**L2hgdh – L-2-hydroxyglutarate dehydrogenase mitochondrial, Mesocricetus auratus [A0A1U7QTP9]**

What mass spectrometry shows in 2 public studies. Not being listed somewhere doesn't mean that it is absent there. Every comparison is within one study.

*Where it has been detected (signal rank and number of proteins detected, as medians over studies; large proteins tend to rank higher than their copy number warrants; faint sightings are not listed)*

- inferior colliculus [#2600 of 5000 (1 study)]
- BHK-21 cells [#3600 of 7000 (1 study)]

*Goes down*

- 4 °C cold exposure vs 37 °C [hamster BHK-21 fibroblast cells]: 1.5x (n=4)